## Mus musculus Kgd4 – Alpha-ketoglutarate dehydrogenase component 4 (entries 1 to 179 of 359)

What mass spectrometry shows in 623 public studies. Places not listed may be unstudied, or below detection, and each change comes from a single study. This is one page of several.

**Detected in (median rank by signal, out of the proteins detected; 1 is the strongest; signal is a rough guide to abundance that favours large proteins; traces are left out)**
oocytes and preimplantation embryos — no. 76 of 2600 (1 study)
mini-oocytes — no. 130 of 6000 (1 study)
liver-recruited macrophages — no. 250 of 4600 (1 study)
cardiomyocytes — no. 400 of 5500 (3 studies, 340 to 730)
full-grown oocytes — no. 340 of 3200 (2 studies, 240 to 440)
small cell lung cancer cells — no. 460 of 5700 (1 study)
frontal cortex — no. 400 of 4200 (1 study)
orthotopic ovarian tumor — no. 200 of 930 (1 study)
heart — no. 380 of 3400 (36 studies, middle half 290 to 560)
rectus femoris muscle — no. 350 of 2700 (1 study)
heart infarct border zone — no. 360 of 2900 (1 study)
1-cell embryo — no. 340 of 2500 (1 study)
left atrium — no. 490 of 5300 (2 studies, 450 to 530)
soleus muscle — no. 410 of 3500 (8 studies, middle half 330 to 540)
right atrium — no. 530 of 5500 (2 studies, 440 to 610)
hippocampal neurons — no. 660 of 8000 (1 study)
splenic red pulp macrophages — no. 590 of 6400 (1 study)
left ventricle — no. 510 of 4700 (6 studies, 300 to 2000)
MII oocytes — no. 550 of 5200 (3 studies, 480 to 1200)
brown adipose tissue — no. 510 of 4500 (10 studies, middle half 390 to 660)
cultured microglia — no. 700 of 7000 (1 study)
glomerulus — no. 660 of 6300 (3 studies, 440 to 3900)
Purkinje cells — no. 430 of 2600 (1 study)
right ventricle — no. 590 of 4800 (4 studies, 310 to 1500)
renal proximal tubule cells — no. 390 of 2000 (1 study)
late 2-cell embryo — no. 640 of 5200 (2 studies, 340 to 930)
quadriceps muscle — no. 520 of 3100 (3 studies, 350 to 600)
hepatoma cells — no. 880 of 8600 (1 study)
Hoxb8-derived macrophages — no. 680 of 5100 (2 studies, 570 to 780)
sperm — no. 630 of 4200 (3 studies, 480 to 1600)
hematopoietic progenitor cells — no. 800 of 6600 (1 study)
2-cell embryo — no. 490 of 2200 (1 study)
late 1-cell embryo — no. 740 of 5200 (2 studies, 390 to 1100)
brain endothelial cells — no. 730 of 4900 (4 studies, 720 to 800)
adipose tissue — no. 850 of 6500 (1 study)
pancreatic cancer cells — no. 890 of 7100 (1 study)
peritoneal macrophages — no. 900 of 6800 (1 study)
hepatocytes — no. 900 of 6600 (3 studies, 220 to 3900)
large intestine — no. 950 of 7300 (1 study)
tibialis anterior muscle — no. 490 of 1900 (4 studies, 440 to 1200)
kidney cortex — no. 470 of 1700 (2 studies, 360 to 590)
skeletal muscle fibers — no. 470 of 1700 (2 studies, 420 to 520)
spinal cord — no. 690 of 3300 (4 studies, 330 to 1200)
heart left ventricle — no. 610 of 2500 (6 studies, 260 to 3500)
Y1 cells — no. 720 of 3400 (1 study)
blastocyst — no. 840 of 4400 (3 studies, 720 to 2000)
4-cell embryo — no. 760 of 3600 (2 studies, 470 to 1100)
gastrocnemius muscle — no. 710 of 3100 (6 studies, 440 to 1100)
osteoclasts — no. 750 of 3400 (1 study)
prostate — no. 720 of 3100 (2 studies, 640 to 800)
8-cell embryo — no. 810 of 3900 (2 studies, 530 to 1100)
Renca cells — no. 400 of 920 (1 study)
astrocytes — no. 1100 of 6800 (2 studies, 500 to 1700)
skeletal muscle — no. 770 of 3200 (16 studies, middle half 530 to 1200)
extensor digitorum longus muscle — no. 790 of 3400 (2 studies, 590 to 1000)
muscle-tendon junction — no. 800 of 3400 (1 study)
Neuro-2a cells — no. 820 of 3500 (3 studies, 440 to 1300)
olfactory bulb — no. 860 of 3600 (1 study)
brainstem — no. 1000 of 5000 (2 studies, 760 to 1300)
lung adenocarcinoma cells — no. 1100 of 5500 (1 study)
epididymal white adipose tissue — no. 1000 of 4800 (3 studies, 950 to 2200)
kidney tubules — no. 1100 of 6100 (2 studies, 1000 to 1300)
kidney — no. 1100 of 5100 (22 studies, middle half 720 to 2000)
mixed forebrain culture — no. 870 of 3300 (1 study)
GT1-7 cells — no. 930 of 3700 (1 study)
dentate gyrus — no. 960 of 3800 (2 studies, 590 to 1300)
cerebellum — no. 850 of 3000 (11 studies, middle half 510 to 1100)
cerebral cortex — no. 1100 of 4500 (13 studies, middle half 810 to 1300)
intestinal epithelial cells — no. 1300 of 7300 (1 study)
cancer-associated fibroblasts — no. 1200 of 5500 (1 study)
cecum — no. 1100 of 4200 (1 study)
cortex — no. 940 of 3400 (4 studies, 610 to 3600)
motor cortex — no. 750 of 2100 (1 study)
striatum — no. 1100 of 4700 (7 studies, 370 to 2700)
pancreatic islets — no. 1300 of 5900 (5 studies, 1100 to 2700)
colon enterocytes — no. 660 of 1500 (1 study)
gonadal adipose tissue — no. 1400 of 6400 (1 study)
reprogrammed hepatocytes — no. 1100 of 3800 (1 study)
stomach — no. 1500 of 7700 (3 studies, 1100 to 2800)
retina — no. 1200 of 4600 (8 studies, middle half 1100 to 1500)
NCU10K cells — no. 1100 of 3600 (1 study)
BV-2 cells — no. 1400 of 6000 (3 studies, 960 to 1700)
mIMCD-3 cells — no. 1200 of 4700 (1 study)
IMG microglial cells — no. 1600 of 7700 (2 studies, 1500 to 1700)
hippocampus — no. 1200 of 4300 (37 studies, middle half 790 to 1600)
pulmonary artery smooth muscle cells — no. 880 of 2200 (1 study)
intestine — no. 1600 of 7600 (3 studies, 890 to 2700)
nucleus accumbens — no. 820 of 1900 (1 study)
immortalized macrophages — no. 1100 of 3400 (2 studies, 900 to 1300)
spinal cord stem cell cultures — no. 1300 of 4900 (1 study)
hypothalamus — no. 1200 of 3900 (9 studies, middle half 930 to 1700)
spleen T cells — no. 1100 of 3300 (1 study)
Paneth cells (Mus musculus with Salmonella enterica) — no. 1400 of 4600 (1 study)
colon absorptive progenitor cells — no. 830 of 1600 (1 study)
colon secretory progenitor cells — no. 690 of 1100 (1 study)
diaphragm — no. 1600 of 6100 (1 study)
hippocampal CA pyramidal cell layer — no. 1300 of 3800 (1 study)
MIN6 cells — no. 1500 of 5600 (2 studies, 1000 to 2000)
primary hepatocytes — no. 1400 of 4900 (2 studies, 540 to 2400)
metaphase II oocytes — no. 840 of 1600 (1 study)
brain — no. 1500 of 5000 (38 studies, middle half 920 to 2300)
reticulocytes — no. 1100 of 2700 (1 study)
CD8+ T cells — no. 1700 of 6600 (11 studies, middle half 1400 to 3500)
bone marrow-derived macrophages (Mus musculus with Mycobacterium avium) — no. 970 of 2100 (1 study)
proximal colon — no. 1600 of 5900 (1 study)
E0771 cells — no. 1600 of 6000 (1 study)
aorta — no. 1100 of 2800 (6 studies, 520 to 1600)
lung — no. 1700 of 6000 (14 studies, middle half 1000 to 2400)
MutuDC cells — no. 1700 of 6400 (1 study)
corpus callosum — no. 1500 of 5100 (2 studies, 1500 to 1600)
EpH4 cells — no. 920 of 1800 (1 study)
triceps brachii muscle — no. 980 of 2000 (1 study)
B cells — no. 1700 of 6000 (1 study)
cultured hippocampal neurons — no. 1500 of 4400 (1 study)
superior mesenteric artery — no. 1100 of 2400 (1 study)
kidney medullary cells — no. 1400 of 4200 (1 study)
kidney glomerulus — no. 2100 of 8800 (1 study)
bone marrow-derived dendritic cells (Mus musculus with Murine coronavirus) — no. 1100 of 2600 (1 study)
pancreatic beta cells — no. 1200 of 2700 (2 studies, 380 to 2000)
distal colon — no. 1700 of 6000 (1 study)
embryo — no. 1700 of 5400 (2 studies, 700 to 2600)
Pfa1 cells — no. 1400 of 4100 (1 study)
tendon — no. 1400 of 3600 (1 study)
bone marrow — no. 1800 of 6200 (3 studies, 1200 to 2400)
bone marrow-derived dendritic cells — no. 1200 of 2900 (2 studies, 1100 to 1300)
colon crypt stem cells — no. 920 of 1600 (1 study)
pancreatic cancer organoids — no. 1700 of 5100 (1 study)
muscle stem cells — no. 1800 of 5900 (2 studies)
embryonic fibroblasts — no. 1700 of 5100 (20 studies, middle half 1300 to 2800)
aortic root — no. 1200 of 2400 (1 study)
Paneth cells — no. 1600 of 4600 (1 study)
CGR8 cells — no. 1800 of 6000 (1 study)
bEnd.3 cells — no. 1800 of 5600 (1 study)
colon epithelial cells — no. 1600 of 4700 (5 studies, 800 to 3800)
cortical neurons — no. 1800 of 5800 (4 studies, 810 to 2800)
gonadal white adipocytes — no. 2100 of 7600 (1 study)
dentate gyrus granule cell layer — no. 1500 of 3700 (1 study)
oocytes — no. 1300 of 2800 (6 studies, 110 to 2600)
intestinal crypts — no. 1600 of 4100 (1 study)
calvarial osteoblasts — no. 1700 of 4800 (1 study)
J774A.1 cells — no. 1900 of 5900 (1 study)
subcutaneous white adipose tissue — no. 1900 of 6100 (3 studies, 1400 to 2900)
BMA3.1A7 cells — no. 1900 of 5500 (1 study)
ileum — no. 1500 of 3800 (2 studies, 1100 to 2000)
LM3 cells — no. 1900 of 5800 (1 study)
neuroblastoma tumor — no. 2300 of 8200 (2 studies, 1000 to 3500)
spermatogonia — no. 2100 of 7300 (1 study)
colon (Mus musculus with Citrobacter rodentium) — no. 1700 of 4700 (1 study)
morula — no. 1700 of 4300 (2 studies, 1100 to 2200)
primary myoblasts — no. 1900 of 5000 (2 studies, 1000 to 2700)
blood progenitor cells — no. 2400 of 8300 (1 study)
pluripotent stem cells — no. 2200 of 7000 (1 study)
Hoxb8 progenitor cells — no. 1800 of 4800 (1 study)
cortico-hippocampal neurons — no. 1600 of 3800 (1 study)
microglia — no. 2100 of 6300 (7 studies, 910 to 4700)
liver — no. 1900 of 5100 (62 studies, middle half 1300 to 2600)
colon — no. 1600 of 3400 (9 studies, middle half 1500 to 2100)
RIL-175 cells — no. 1200 of 1900 (1 study)
leukemia stem cells — no. 2100 of 6100 (2 studies, 2000 to 2200)
immortalized bone marrow-derived macrophages — no. 1800 of 4400 (5 studies, 610 to 2300)
intestinal organoids — no. 1900 of 4600 (3 studies, 1400 to 3000)
naive CD4+ T cells — no. 1600 of 3100 (1 study)
spermatocytes — no. 2400 of 7000 (1 study)
bone marrow-derived macrophages — no. 2200 of 6200 (7 studies, 1000 to 4600)
CD4+ T cells — no. 2300 of 6600 (6 studies, 700 to 3300)
circle of Willis — no. 1800 of 4000 (1 study)
ovary — no. 2400 of 6900 (2 studies, 2300 to 2500)
jejunum — no. 2400 of 6700 (2 studies, 2200 to 2500)
pancreas — no. 2500 of 7400 (2 studies, 1800 to 3200)
marginal zone B cells — no. 2000 of 4900 (1 study)
splenic marginal zone B cells — no. 2000 of 4900 (1 study)
back skin — no. 1800 of 3600 (1 study)
embryonic cerebral cortex — no. 2300 of 6200 (2 studies, 1300 to 3300)
bone marrow pro/pre-B cells — no. 1900 of 4200 (1 study)
gastric epithelial cells — no. 2000 of 4400 (1 study)
iKras PDAC cells — no. 2100 of 5100 (1 study)
abscess interface (Mus musculus with Staphylococcus aureus) — no. 1400 of 2200 (1 study)
cardiac endothelial cells — no. 1400 of 2100 (1 study)
Th2 cells — no. 2600 of 7100 (1 study)